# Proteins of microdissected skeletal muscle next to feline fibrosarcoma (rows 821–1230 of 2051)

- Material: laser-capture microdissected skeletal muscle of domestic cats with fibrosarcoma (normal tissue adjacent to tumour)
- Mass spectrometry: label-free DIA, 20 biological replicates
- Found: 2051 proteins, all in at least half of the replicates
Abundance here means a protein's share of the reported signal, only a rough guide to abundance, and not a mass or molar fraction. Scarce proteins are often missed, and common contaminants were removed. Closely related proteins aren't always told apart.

Trans-2,3-enoyl-CoA reductase (TECR): 210 ppm, seen in 17 of 20; Galectin (LGALS3): 210 ppm; Ribosomal protein L26 (RPL26): 210 ppm; Proteasome subunit beta (PSMB4): 210 ppm; 26S proteasome non-ATPase regulatory subunit 9 (PSMD9): 210 ppm, seen in 14 of 20; Glutaredoxin 3 (GLRX3): 210 ppm; Rab GDP dissociation inhibitor (GDI2): 210 ppm; DEP domain containing MTOR interacting protein (DEPTOR): 210 ppm, seen in 18 of 20; Small glutamine rich tetratricopeptide repeat co-chaperone alpha (SGTA): 210 ppm, seen in 17 of 20; Regulator of G protein signaling 14 (RGS14): 210 ppm, seen in 16 of 20; Sorting nexin-3 (SNX3): 210 ppm; Cerebral dopamine neurotrophic factor (CDNF): 210 ppm, seen in 18 of 20.
DnaJ heat shock protein family (Hsp40) member B1 (DNAJB1): 210 ppm, seen in 11 of 20; Polyadenylate-binding protein (PABPC4): 210 ppm; Prostaglandin E synthase 2 (PTGES2): 210 ppm; RAB5C, member RAS onco family (RAB5C): 210 ppm; 60S ribosomal protein L7a (RPL7A): 210 ppm; Amine oxidase (MAOB): 210 ppm, seen in 19 of 20; Solute carrier family 9 member B2 (SLC9B2): 210 ppm, seen in 11 of 20; COP9 signalosome complex subunit 6 (M3W0J6): 210 ppm; protein-ribulosamine 3-kinase (FN3K): 210 ppm, seen in 19 of 20; Amine oxidase (MAOA): 210 ppm, seen in 15 of 20; Bleomycin hydrolase (BLMH): 210 ppm; Eukaryotic translation initiation factor 4 gamma 1 (EIF4G1): 200 ppm.
Acyl-CoA dehydrogenase family member 9 (ACAD9): 200 ppm, seen in 19 of 20; GET3: 200 ppm; 26S proteasome non-ATPase regulatory subunit 8 (PSMD8): 200 ppm; Solute carrier family 41 member (SLC41A3): 200 ppm, seen in 13 of 20; Proteasome 26S subunit, non-ATPase 14 (PSMD14): 200 ppm, seen in 18 of 20; Malic enzyme (ME1): 200 ppm; ETHE1 persulfide dioxygenase (ETHE1): 200 ppm; Sorbitol dehydrogenase (SORD): 200 ppm; 40S ribosomal protein S21 (RPS21): 200 ppm, seen in 19 of 20; Lamin B2 (LMNB2): 200 ppm; Glutathione peroxidase (GPX4): 200 ppm, seen in 19 of 20; Heat shock protein family A (Hsp70) member 8 (A0A2I2UM04): 200 ppm, seen in 18 of 20.
Talin 2 (TLN2): 200 ppm; Elastin (ELN): 200 ppm, seen in 18 of 20; Proteasome subunit beta (PSMB3): 200 ppm; Tyrosine-protein phosphatase non-receptor type (PTPN11): 200 ppm, seen in 17 of 20; Thioredoxin interacting protein (TXNIP): 200 ppm, seen in 17 of 20; Histone H2B (H2BC17): 200 ppm; Ubiquilin 2 (UBQLN2): 200 ppm, seen in 17 of 20; hexokinase (HK2): 200 ppm; CAP-Gly domain containing linker protein 1 (CLIP1): 200 ppm; Syntaxin binding protein 3 (STXBP3): 200 ppm; Cysteine rich protein 1 (CRIP1): 200 ppm; Annexin (ANXA2): 200 ppm.
Stress induced phosphoprotein 1 (STIP1): 200 ppm; Acyl carrier protein (NDUFAB1): 200 ppm, seen in 17 of 20; protein-serine/threonine phosphatase (PPM1A): 200 ppm, seen in 19 of 20; 40S ribosomal protein S18 (RPS18): 200 ppm; Signal recognition particle subunit SRP68 (SRP68): 200 ppm, seen in 17 of 20; Aldo-keto reductase family 7 like (gene/pseudogene) (AKR7L): 190 ppm; Golgin A3 (GOLGA3): 190 ppm, seen in 19 of 20; 60S ribosomal protein L30 (RPL30): 190 ppm; Decorin (DCN): 190 ppm; RAS like proto-onco A (RALA): 190 ppm, seen in 19 of 20; 60S ribosomal protein L31 (M3XFB8): 190 ppm, seen in 16 of 20; Small ribosomal subunit protein eS1 (RPS3A): 190 ppm.
Growth factor receptor bound protein 2 (GRB2): 190 ppm; Thioredoxin related transmembrane protein 3 (TMX3): 190 ppm, seen in 19 of 20; AFG3 like matrix AAA peptidase subunit 2 (AFG3L2): 190 ppm; Bifunctional purine biosynthesis protein ATIC (ATIC): 190 ppm; Collagen type II alpha 1 chain (COL2A1): 190 ppm; Stress-70 protein, mitochondrial (HSPA9): 190 ppm; Tubulin-specific chaperone A (TBCA): 190 ppm; non-specific serine/threonine protein kinase (SLK): 190 ppm, seen in 10 of 20; Thrombospondin 4 (THBS4): 190 ppm, seen in 17 of 20; Synaptogyrin (SYNGR2): 190 ppm, seen in 19 of 20; RAB1A, member RAS onco family (RAB1A): 190 ppm; Proteasome subunit beta (PSMB5): 190 ppm, seen in 19 of 20.
Myosin heavy chain 14 (MYH14): 190 ppm; Mitogen-activated protein kinase (MAPK3): 190 ppm; TPX2 microtubule nucleation factor (TPX2): 190 ppm, seen in 17 of 20; Coenzyme Q8A (COQ8A): 190 ppm; NSF attachment protein gamma (NAPG): 190 ppm; Myosin XVIIIA (MYO18A): 190 ppm; Desmoglein 4 (DSG4): 190 ppm; RAB7A, member RAS oncogene family (RAB7A): 190 ppm; Ran GTPase activating protein 1 (RANGAP1): 190 ppm, seen in 18 of 20; Ig-like domain-containing protein (A0A337SA19): 190 ppm; Deoxyhypusine hydroxylase (DOHH): 190 ppm; Tetratricopeptide repeat protein 38 (TTC38): 190 ppm, seen in 19 of 20.
Calcium binding protein 39 (CAB39): 190 ppm; Hydroxysteroid 17-beta dehydrogenase 4 (HSD17B4): 190 ppm; Golgin B1 (GOLGB1): 190 ppm, seen in 15 of 20; Filamin B (FLNB): 180 ppm; 40S ribosomal protein S3 (RPS3): 180 ppm; COP9 signalosome subunit 3 (COPS3): 180 ppm; Collagen type VI alpha 3 chain (COL6A3): 180 ppm; Proliferation-associated 2G4 (PA2G4): 180 ppm; Major vault protein (MVP): 180 ppm; Baculoviral IAP repeat containing 6 (BIRC6): 180 ppm, seen in 11 of 20; Ras-related protein Rab-21 (RAB21): 180 ppm, seen in 18 of 20; Choline dehydrogenase (CHDH): 180 ppm, seen in 18 of 20.
Carnitine palmitoyltransferase 2 (CPT2): 180 ppm, seen in 18 of 20; HBS1-like protein (HBS1L): 180 ppm, seen in 16 of 20; EH domain binding protein 1 like 1 (EHBP1L1): 180 ppm; Proteasome subunit beta (PSMB2): 180 ppm; Caveolin-1 (CAV1): 180 ppm; E3 ubiquitin-protein ligase (HECTD1): 180 ppm; F-box and leucine rich repeat protein 8 (FBXL8): 180 ppm, seen in 16 of 20; Protein disulfide-isomerase (P4HB): 180 ppm; Heat shock protein 90 alpha family class A member 1 (HSP90AA1): 180 ppm; Coenzyme A synthase (COASY): 180 ppm; Microtubule associated protein 1S (A0A337S1I6): 180 ppm, seen in 14 of 20; protein-histidine N-methyltransferase (SETD3): 180 ppm, seen in 18 of 20.
Heparan sulfate proteoglycan 2 (HSPG2): 180 ppm; Histidine rich calcium binding protein (HRC): 180 ppm, seen in 19 of 20; Adipocyte plasma membrane-associated protein (APMAP): 180 ppm; Collagen type VI alpha 2 chain (COL6A2): 180 ppm; Sarcolemma associated protein (SLMAP): 180 ppm; Dolichol-phosphate mannosyltransferase subunit 1 (DPM1): 180 ppm, seen in 15 of 20; 26S proteasome non-ATPase regulatory subunit 13 (PSMD13): 180 ppm; HMG box domain-containing protein (LOC101096658): 180 ppm, seen in 19 of 20; Cytochrome c oxidase subunit 7A2 (COX7A2): 180 ppm; Transmembrane protein 43 (TMEM43): 180 ppm; CDC42 effector protein 4 (CDC42EP4): 180 ppm; Apolipoprotein A-IV (APOA4): 180 ppm.
Nuclear pore complex protein Nup98-Nup96 (NUP98): 180 ppm, seen in 19 of 20; Tripeptidyl-peptidase 2 (TPP2): 180 ppm; Nucleoside diphosphate kinase (NME1): 170 ppm, seen in 19 of 20; Cyclophilin D (PPID): 170 ppm; Sterol carrier protein 2 (SCP2): 170 ppm; Heparin binding growth factor (HDGF): 170 ppm; Serine/threonine-protein phosphatase (PPP1CC): 170 ppm; 40S ribosomal protein S11 (RPS11): 170 ppm; S-methyl-5'-thioadenosine phosphorylase (MTAP): 170 ppm; Thioredoxin (TXN): 170 ppm; palmitoyl-protein hydrolase (LYPLA2): 170 ppm, seen in 19 of 20; 60S ribosomal protein L36 (RPL36): 170 ppm, seen in 19 of 20.
Collagen type VI alpha 1 chain (COL6A1): 170 ppm; Glutaryl-CoA dehydrogenase (GCDH): 170 ppm, seen in 14 of 20; Nuclear transport factor 2 (NUTF2): 170 ppm; Inter-alpha-trypsin inhibitor heavy chain 4 (ITIH4): 170 ppm; CCHC-type zinc finger nucleic acid binding protein (CNBP): 170 ppm, seen in 19 of 20; Serine/threonine-protein phosphatase 2A activator (PTPA): 170 ppm, seen in 17 of 20; Leucine zipper and CTNNBIP1 domain containing (LZIC): 170 ppm, seen in 19 of 20; Thyroid hormone receptor interactor 10 (TRIP10): 170 ppm; YKT6 v-SNARE homolog (YKT6): 170 ppm; ribose-phosphate diphosphokinase (PRPS2): 170 ppm, seen in 15 of 20; G protein subunit beta 1 (GNB1): 170 ppm, seen in 17 of 20; Cullin 3 (CUL3): 170 ppm.
Collagen type I alpha 2 chain (COL1A2): 170 ppm; Eukaryotic translation initiation factor 3 subunit E (EIF3E): 170 ppm; Perilipin (PLIN3): 170 ppm; Elongation factor 1-beta (EEF1B2): 170 ppm; Cell division control protein 42 homolog (CDC42): 170 ppm; Large ribosomal subunit protein uL22 (RPL17): 170 ppm; GTP-binding nuclear protein Ran (RAN): 170 ppm; Ubiquitin conjugating enzyme E2 M (UBE2M): 170 ppm, seen in 19 of 20; peptidylprolyl isomerase (FKBP1A): 170 ppm; non-specific serine/threonine protein kinase (OXSR1): 170 ppm; D-dopachrome tautomerase (DDT): 170 ppm; Histone H4 (H4C4): 170 ppm.
Dynamin-like 120 kDa protein, mitochondrial (OPA1): 170 ppm, seen in 17 of 20; C-terminal binding protein 1 (CTBP1): 170 ppm; Lysosomal associated membrane protein 1 (LAMP1): 170 ppm, seen in 13 of 20; Serine and arginine rich splicing factor 10 (SRSF10): 170 ppm, seen in 19 of 20; L-2-hydroxyglutarate dehydrogenase (L2HGDH): 170 ppm; Ribosomal protein (RPL10A): 170 ppm; 78 kDa glucose-regulated protein (HSPA5): 170 ppm; Spectrin repeat containing nuclear envelope family member 3 (SYNE3): 170 ppm, seen in 11 of 20; Delta-aminolevulinic acid dehydratase (ALAD): 170 ppm; Ig-like domain-containing protein (M3XDV4): 170 ppm, seen in 14 of 20; RNA 3'-terminal-phosphate cyclase (ATP) (RTCA): 170 ppm; Toll interacting protein (TOLLIP): 170 ppm.
Vacuolar protein sorting-associated protein 29 (VPS29): 170 ppm, seen in 18 of 20; SH3 domain containing 19 (SH3D19): 170 ppm; Methyltransferase like 26 (METTL26): 170 ppm, seen in 17 of 20; Rho guanine nucleotide exchange factor 2 (ARHGEF2): 170 ppm, seen in 14 of 20; 2-oxoisovalerate dehydrogenase subunit alpha (BCKDHA): 170 ppm, seen in 13 of 20; Ubiquitin carboxyl-terminal hydrolase (USP5): 170 ppm; Hydroxymethylglutaryl-CoA synthase (HMGCS1): 170 ppm, seen in 18 of 20; Propionyl-CoA carboxylase subunit beta (PCCB): 170 ppm, seen in 19 of 20; Peptidase D (PEPD): 170 ppm; Translocon-associated protein subunit alpha (SSR1): 160 ppm, seen in 18 of 20; Ras-related protein Rab-18 (RAB18): 160 ppm, seen in 19 of 20; Vimentin (VIM): 160 ppm.
thioredoxin-disulfide reductase (TXNRD2): 160 ppm, seen in 15 of 20; Actin binding LIM protein family member 2 (ABLIM2): 160 ppm; Endoplasmic reticulum junction formation protein lunapark (LNPK): 160 ppm; Heterogeneous nuclear ribonucleoproteins A2/B1 (HNRNPA2B1): 160 ppm; Ubiquitin thioesterase (OTUB1): 160 ppm, seen in 18 of 20; Apolipoprotein A-II (NR1I3): 160 ppm; procollagen-lysine 5-dioxygenase (PLOD2): 160 ppm, seen in 15 of 20; Argonaute RISC component 1 (AGO1): 160 ppm, seen in 13 of 20; S100 calcium binding protein A13 (S100A13): 160 ppm; Phosphatidylinositol transfer protein beta (PITPNB): 160 ppm, seen in 11 of 20; NEDD8-activating enzyme E1 catalytic subunit (UBA3): 160 ppm, seen in 18 of 20; Endoplasmic reticulum protein 44 (ERP44): 160 ppm.
Peroxiredoxin like 2A (PRXL2A): 160 ppm, seen in 18 of 20; 60S ribosomal protein L4 (RPL4): 160 ppm; ASH2 like, histone lysine methyltransferase complex subunit (ASH2L): 160 ppm, seen in 18 of 20; Nucleosome assembly protein 1 like 4 (NAP1L4): 160 ppm; Myotrophin (MTPN): 160 ppm; ADP ribosylation factor like GTPase 1 (ARL1): 160 ppm, seen in 15 of 20; Ribosomal protein S10 (RPS10): 160 ppm; Dystroglycan 1 (DAG1): 160 ppm, seen in 18 of 20; Transcription factor BTF3 (BTF3L4): 160 ppm; Structural maintenance of chromosomes protein (SMC1A): 160 ppm, seen in 10 of 20; RAB10, member RAS onco family (RAB10): 160 ppm; Elongin-A (ELOA): 160 ppm, seen in 18 of 20.
Flotillin (FLOT2): 160 ppm, seen in 18 of 20; Lysosomal associated membrane protein 2 (LAMP2): 160 ppm; Serine hydroxymethyltransferase (SHMT1): 160 ppm, seen in 19 of 20; Nucleoprotein TPR (TPR): 160 ppm, seen in 14 of 20; Vesicle-fusing ATPase (NSF): 160 ppm; F-box protein 7 (FBXO7): 160 ppm, seen in 10 of 20; Small ribosomal subunit protein eS7 (RPS7): 160 ppm; Ecm29 proteasome adaptor and scaffold (ECPAS): 160 ppm; MICAL like 2 (MICALL2): 160 ppm, seen in 15 of 20; Striatin 3 (STRN3): 160 ppm; Mitogen-activated protein kinase kinase 4 (MAP2K4): 160 ppm, seen in 18 of 20; Serine/arginine repetitive matrix 2 (SRRM2): 160 ppm, seen in 11 of 20.
Dehydrogenase/reductase 7 (DHRS7): 160 ppm; 40S ribosomal protein S24 (M3XG57): 160 ppm; Caveolae associated protein 3 (CAVIN3): 160 ppm; Semaphorin-3C (SEMA3C): 160 ppm, seen in 12 of 20; Proteasome 26S subunit, non-ATPase 12 (PSMD12): 160 ppm; T-complex protein 1 subunit theta (CCT8): 150 ppm; pre-rRNA processing protein FTSJ3 (FTSJ3): 150 ppm; Protoporphyrinogen oxidase (PPOX): 150 ppm; Amine oxidase (AOC3): 150 ppm; Copine 3 (CPNE3): 150 ppm; PDGFA associated protein 1 (PDAP1): 150 ppm; NADH dehydrogenase [ubiquinone] 1 beta subcomplex subunit 4 (NDUFB4): 150 ppm.
Dynactin subunit 2 (DCTN2): 150 ppm; Proteasome 26S subunit, non-ATPase 11 (PSMD11): 150 ppm; Dehydrogenase/reductase 4 (LOC101098145): 150 ppm, seen in 15 of 20; RCR-type E3 ubiquitin transferase (MYCBP2): 150 ppm, seen in 19 of 20; Eukaryotic translation initiation factor 3 subunit J (EIF3J): 150 ppm; Methylmalonyl-CoA epimerase (MCEE): 150 ppm, seen in 17 of 20; Ragulator complex protein LAMTOR1 (LAMTOR1): 150 ppm; Target of myb1 membrane trafficking protein (TOM1): 150 ppm; Phosphoinositide phospholipase C (PLCH1): 150 ppm, seen in 14 of 20; Hexose-6-phosphate dehydrogenase/glucose 1-dehydrogenase (H6PD): 150 ppm, seen in 15 of 20; 60S ribosomal protein L28 (RPL28): 150 ppm, seen in 18 of 20; Protein S100 (S100A4): 150 ppm.
Vitronectin (VTN): 150 ppm; Protein disulfide-isomerase A6 (PDIA6): 150 ppm; T-complex protein 1 subunit gamma (CCT3): 150 ppm; Activator of HSP90 ATPase activity 1 (AHSA1): 150 ppm, seen in 18 of 20; Lipocalin/cytosolic fatty-acid binding domain-containing protein (A0A5F5XI37): 150 ppm, seen in 15 of 20; Platelet-derived growth factor receptor alpha (PDGFRA): 150 ppm, seen in 15 of 20; EMAP like 1 (EML1): 150 ppm, seen in 18 of 20; Developmentally regulated GTP binding protein 2 (DRG2): 150 ppm, seen in 13 of 20; Thymosin beta (TMSB10): 150 ppm; Mitogen-activated protein kinase kinase 1 (MAP2K1): 150 ppm; DNA damage-binding protein 1 (DDB1): 150 ppm; RNA helicase (DDX6): 150 ppm.
N-acetyl-D-glucosamine kinase (NAGK): 150 ppm; Endothelial differentiation related factor 1 (EDF1): 150 ppm, seen in 19 of 20; Thioredoxin related transmembrane protein 4 (TMX4): 150 ppm, seen in 19 of 20; Hydroxysteroid 17-beta dehydrogenase 10 (HSD17B10): 150 ppm; Sushi domain-containing protein (LOC101094897): 150 ppm; Family with sequence similarity 98 member A (FAM98A): 150 ppm, seen in 17 of 20; NHL repeat containing 2 (NHLRC2): 150 ppm, seen in 11 of 20; Ras-related protein Rab-14 (RAB14): 150 ppm; DNA helicase (WRN): 150 ppm, seen in 16 of 20; Mitogen-activated protein kinase (PPM1F): 150 ppm; Tetratricopeptide repeat domain 37 (SKIC3): 150 ppm, seen in 16 of 20; Phosphoglucomutase 2 like 1 (PGM2L1): 150 ppm, seen in 15 of 20.
Nucleophosmin (NPM1): 150 ppm; COP9 signalosome subunit 5 (COPS5): 150 ppm, seen in 19 of 20; Calcium-transporting ATPase (ATP2B1): 150 ppm, seen in 18 of 20; Kinesin family member 4A (KIF4A): 150 ppm, seen in 12 of 20; ATP synthase F1 subunit epsilon (ATP5IF1): 150 ppm; AUP1 lipid droplet regulating VLDL assembly factor (AUP1): 150 ppm, seen in 18 of 20; Acyl-CoA thioesterase 13 (ACOT13): 150 ppm, seen in 17 of 20; Ribosomal protein L10e/L16 domain-containing protein (RPL10): 150 ppm, seen in 19 of 20; MYG1 exonuclease (MYG1): 150 ppm; Eukaryotic translation initiation factor 2B subunit gamma (EIF2B3): 150 ppm, seen in 16 of 20; Alpha-2-HS-glycoprotein (AHSG): 150 ppm; Protein arginine N-methyltransferase 5 (PRMT5): 150 ppm, seen in 18 of 20.
Serine/threonine-protein phosphatase 2A 55 kDa regulatory subunit B (PPP2R2A): 150 ppm, seen in 18 of 20; Tubulin-specific chaperone D (TBCD): 140 ppm, seen in 19 of 20; Karyopherin subunit beta 1 (KPNB1): 140 ppm; Eukaryotic translation initiation factor 5 (EIF5): 140 ppm; Serine and arginine rich splicing factor 2 (SRSF2): 140 ppm; Coagulation factor XIII A chain (F13A1): 140 ppm, seen in 19 of 20; Basigin (BSG): 140 ppm, seen in 19 of 20; Integrin beta (ITGB1): 140 ppm; Fibulin 5 (FBLN5): 140 ppm, seen in 19 of 20; Polysaccharide biosynthesis domain containing 1 (PBDC1): 140 ppm; Immunoglobulin V-set domain-containing protein (M3XE23): 140 ppm, seen in 12 of 20; 26S proteasome non-ATPase regulatory subunit 1 (PSMD1): 140 ppm.
propionate--CoA ligase (ACSS2): 140 ppm, seen in 19 of 20; Cytochrome b5 type A (CYB5A): 140 ppm, seen in 14 of 20; Dihydropyrimidinase like 3 (DPYSL3): 140 ppm, seen in 17 of 20; EH domain containing 1 (EHD1): 140 ppm, seen in 19 of 20; Annexin (ANXA7): 140 ppm; Proteasome 26S subunit, ATPase 5 (PSMC5): 140 ppm; Cytoplasmic linker associated protein 1 (CLASP1): 140 ppm; Hsp90 co-chaperone Cdc37 (CDC37): 140 ppm, seen in 18 of 20; Thioredoxin like 1 (TXNL1): 140 ppm; Ubiquitin carboxyl-terminal hydrolase (UCHL1): 140 ppm, seen in 14 of 20; RRM domain-containing protein (M3VVZ2): 140 ppm; NRAS proto-onco, GTPase (NRAS): 140 ppm, seen in 19 of 20.
Heat shock protein family A (Hsp70) member 1 like (HSPA1L): 140 ppm, seen in 12 of 20; Metabolism of cobalamin associated B (MMAB): 140 ppm, seen in 19 of 20; Hook microtubule tethering protein 3 (HOOK3): 140 ppm; E3 ubiquitin-protein ligase (UBR3): 140 ppm, seen in 19 of 20; Serine and arginine rich splicing factor 7 (SRSF7): 140 ppm, seen in 12 of 20; Heteroous nuclear ribonucleoprotein D like (HNRNPDL): 140 ppm, seen in 19 of 20; Activated RNA polymerase II transcriptional coactivator p15 (SUB1): 140 ppm, seen in 15 of 20; AHNAK nucleoprotein (A0A337S8X8): 140 ppm; NudC domain containing 3 (NUDCD3): 140 ppm, seen in 11 of 20; AAA+ ATPase domain-containing protein (PSMC1): 140 ppm; Ribonuclease inhibitor (RNH1): 140 ppm; ADP-ribosyl cyclase/cyclic ADP-ribose hydrolase (BST1): 140 ppm, seen in 11 of 20.
Myosin light chain 6 (MYL6): 140 ppm; Aminoacyl tRNA synthase complex-interacting multifunctional protein 2 (AIMP2): 140 ppm, seen in 19 of 20; N-terminal asparagine amidase (NTAN1): 140 ppm, seen in 17 of 20; Proteasome subunit alpha type (PSMA3): 140 ppm; EF-hand domain-containing protein (A0A337SKT0): 140 ppm, seen in 18 of 20; Proteasome subunit alpha type (PSMA6): 140 ppm; [tau protein] kinase (GSK3A): 140 ppm, seen in 18 of 20; Leukotriene A(4) hydrolase (LTA4H): 140 ppm; B cell receptor associated protein 31 (BCAP31): 140 ppm; G protein subunit beta 2 (GNB2): 140 ppm; Calreticulin (CALR): 140 ppm; Eukaryotic translation initiation factor 4C (EIF1AX): 140 ppm.
GTPase activating protein and VPS9 domains 1 (GAPVD1): 140 ppm, seen in 19 of 20; Anaphylatoxin-like domain-containing protein (A0A5F5XM97): 140 ppm; Insulin degrading enzyme (IDE): 140 ppm, seen in 19 of 20; Surfeit locus protein 4 (SURF4): 140 ppm, seen in 19 of 20; Aminoadipate-semialdehyde synthase (AASS): 140 ppm, seen in 15 of 20; 40S ribosomal protein SA C-terminal domain-containing protein (RPSA): 140 ppm; 26S proteasome non-ATPase regulatory subunit 4 (PSMD4): 140 ppm, seen in 18 of 20; Protein phosphatase 1 regulatory subunit 13 like (PPP1R13L): 140 ppm, seen in 12 of 20; HSPA (Hsp70) binding protein 1 (HSPBP1): 140 ppm, seen in 14 of 20; Nucleoredoxin (NXN): 140 ppm; Transferrin (TF): 130 ppm; Prefoldin subunit 1 (PFDN1): 130 ppm, seen in 11 of 20.
Collagen type XV alpha 1 chain (COL15A1): 130 ppm; Alpha-methylacyl-CoA racemase (AMACR): 130 ppm, seen in 18 of 20; small monomeric GTPase (RAP1B): 130 ppm; 2-iminobutanoate/2-iminopropanoate deaminase (RIDA): 130 ppm, seen in 18 of 20; Sorcin (SRI): 130 ppm; Peroxiredoxin 4 (PRDX4): 130 ppm; Fibronectin type-III domain-containing protein (A0A2I2U5G8): 130 ppm; Protein phosphatase 1 regulatory subunit 7 (PPP1R7): 130 ppm; Protein-serine/threonine kinase (BCKDK): 130 ppm, seen in 18 of 20; Proteasome subunit alpha type (PSMA2): 130 ppm; Collagen type V alpha 2 chain (COL5A2): 130 ppm; Biphenyl hydrolase like (BPHL): 130 ppm, seen in 13 of 20.
Mitochondrial fission factor (MFF): 130 ppm, seen in 10 of 20; PurE domain-containing protein (PAICS): 130 ppm; Tyrosine-protein phosphatase non-receptor type (PTPN1): 130 ppm, seen in 13 of 20; H1.4 linker histone, cluster member (H1-4): 130 ppm; Adaptor protein, phosphotyrosine interacting with PH domain and leucine zipper 1 (APPL1): 130 ppm; ASPSCR1 tether for SLC2A4, UBX domain containing (ASPSCR1): 130 ppm, seen in 12 of 20; 40S ribosomal protein S12 (RPS12): 130 ppm, seen in 18 of 20; Proteasome 26S subunit, ATPase 4 (PSMC4): 130 ppm; Tubulin folding cofactor B (TBCB): 130 ppm; Proteasome 26S subunit, non-ATPase 6 (PSMD6): 130 ppm; 60S ribosomal protein L34 (RPL34): 130 ppm; Importin subunit alpha (KPNA4): 130 ppm, seen in 16 of 20.
NAD-dependent protein deacylase sirtuin-5, mitochondrial (SIRT5): 130 ppm, seen in 19 of 20; Peptidase, mitochondrial processing subunit beta (PMPCB): 130 ppm, seen in 12 of 20; Tensin 1 (TNS1): 130 ppm; Adenylate kinase 2, mitochondrial (AK2): 130 ppm; Proteasome maturation protein (POMP): 130 ppm, seen in 10 of 20; G3BP stress granule assembly factor 1 (G3BP1): 130 ppm; Serpin family F member 2 (SERPINF2): 130 ppm; Nucleoside diphosphate kinase (NME3): 130 ppm; Dolichyl-diphosphooligosaccharide--protein glycosyltransferase 48 kDa subunit (DDOST): 130 ppm; 60S ribosomal protein L13a (RPL13A): 130 ppm; Leucine rich repeat containing 47 (LRRC47): 130 ppm, seen in 18 of 20; SEC24 homolog C, COPII coat complex component (SEC24C): 130 ppm, seen in 14 of 20.
Glutathione peroxidase (GPX1): 130 ppm, seen in 17 of 20; Aminoacyl tRNA synthetase complex interacting multifunctional protein 1 (AIMP1): 130 ppm; T-complex protein 1 subunit delta (CCT4): 130 ppm; Protein phosphatase methylesterase 1 (PPME1): 130 ppm, seen in 18 of 20; Ubiquitin carboxyl-terminal hydrolase (UCHL5): 130 ppm; Dipeptidyl peptidase 3 (DPP3): 130 ppm; U6 snRNA-associated Sm-like protein LSm8 (LSM8): 130 ppm, seen in 18 of 20; Alpha kinase 3 (ALPK3): 130 ppm; Charged multivesicular body protein 4B (CHMP4B): 130 ppm; inositol-phosphate phosphatase (A0A5F5Y040): 130 ppm; oxoglutarate dehydrogenase (succinyl-transferring) (OGDHL): 130 ppm, seen in 11 of 20; Glutamine synthetase (GLUL): 130 ppm, seen in 10 of 20.
Signal transducer and activator of transcription (STAT3): 130 ppm; Arginyl aminopeptidase (RNPEP): 130 ppm; Calcineurin like EF-hand protein 1 (CHP1): 130 ppm; Histidine--tRNA ligase, cytoplasmic (HARS1): 130 ppm; Transformer 2 alpha homolog (TRA2A): 130 ppm, seen in 12 of 20; FCP1 homology domain-containing protein (A0A5F5Y3Q1): 130 ppm; Protein disulfide-isomerase (PDIA3): 130 ppm; S-adenosylmethionine synthase (MAT1A): 130 ppm, seen in 12 of 20; E2 ubiquitin-conjugating enzyme (UBE2K): 130 ppm, seen in 18 of 20; NIMA related kinase 7 (NEK7): 130 ppm, seen in 19 of 20; Sulfide quinone oxidoreductase (SQOR): 130 ppm; ATP binding cassette subfamily E member 1 (ABCE1): 120 ppm, seen in 19 of 20.
Collagen type XVIII alpha 1 chain (COL18A1): 120 ppm; Nicotinamide phosphoribosyltransferase (NAMPT): 120 ppm; ArfGAP with SH3 domain, ankyrin repeat and PH domain 1 (ASAP1): 120 ppm, seen in 10 of 20; FAM21/CAPZIP domain-containing protein (A0A337RZW0): 120 ppm, seen in 15 of 20; ribose-phosphate diphosphokinase (PRPS1): 120 ppm, seen in 13 of 20; Mitogen-activated protein kinase kinase kinase kinase 4 (MAP4K4): 120 ppm, seen in 14 of 20; Eukaryotic translation initiation factor 4E (EIF4E): 120 ppm; Vesicle trafficking 1 (VTA1): 120 ppm, seen in 19 of 20; Ribosomal protein S6 kinase (RPS6KA3): 120 ppm; Trifunctional purine biosynthetic protein adenosine-3 (GART): 120 ppm, seen in 19 of 20; Oxysterol-binding protein (OSBP): 120 ppm; thioredoxin-disulfide reductase (TXNRD1): 120 ppm.
Ig-like domain-containing protein (A0A5F5XKU3): 120 ppm, seen in 19 of 20; RRM domain-containing protein (M3W2U4): 120 ppm, seen in 19 of 20.